## Proteus mirabilis prmA (Ribosomal protein L11 methyltransferase)

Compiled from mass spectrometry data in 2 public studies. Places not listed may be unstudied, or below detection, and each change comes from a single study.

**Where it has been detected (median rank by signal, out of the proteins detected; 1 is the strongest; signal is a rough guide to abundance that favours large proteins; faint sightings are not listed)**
  biofilm (Proteus mirabilis with Escherichia coli with Enterococcus faecalis): rank 840 of 5700 (1 study)
  biofilm (Proteus mirabilis with Escherichia coli): rank 890 of 5300 (1 study)
  biofilm (Proteus mirabilis with Enterococcus faecalis): rank 900 of 5000 (1 study)
  cultured cells: rank 710 of 1700 (1 study)